# Canis lupus AIMP2 Aminoacyl tRNA synthase complex-interacting multifunctional protein 2

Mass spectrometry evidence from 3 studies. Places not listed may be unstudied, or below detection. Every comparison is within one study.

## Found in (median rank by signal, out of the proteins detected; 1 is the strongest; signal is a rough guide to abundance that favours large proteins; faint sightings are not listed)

  SI-6 cells (Canis lupus familiaris with Influenza A virus) [no. 500 of 1300 (1 study)]
  MDCK cells (Canis lupus familiaris with Influenza A virus) [no. 530 of 1300 (1 study)]
  endothelial colony-forming cells [no. 1300 of 7200 (1 study)]

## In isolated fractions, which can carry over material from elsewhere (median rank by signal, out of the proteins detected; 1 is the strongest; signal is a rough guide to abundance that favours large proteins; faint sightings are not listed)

  jejunum, mucus [no. 820 of 3500 (1 study)]